**Canis lupus CSNK2A1 (Protein kinase domain-containing protein)**

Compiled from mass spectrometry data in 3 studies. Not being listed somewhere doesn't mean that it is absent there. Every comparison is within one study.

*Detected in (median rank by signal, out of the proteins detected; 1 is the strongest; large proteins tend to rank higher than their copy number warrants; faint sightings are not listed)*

endothelial colony-forming cells: #1500 of 7200 (1 study)
mammary tumor: #960 of 2000 (1 study)

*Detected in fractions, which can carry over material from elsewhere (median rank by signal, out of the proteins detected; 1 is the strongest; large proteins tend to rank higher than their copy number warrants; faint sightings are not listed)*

ileum, mucus: #700 of 3100 (1 study)
distal colon, mucus: #900 of 3600 (1 study)
cecum, mucus: #810 of 2700 (1 study)
jejunum, mucus: #1000 of 3500 (1 study)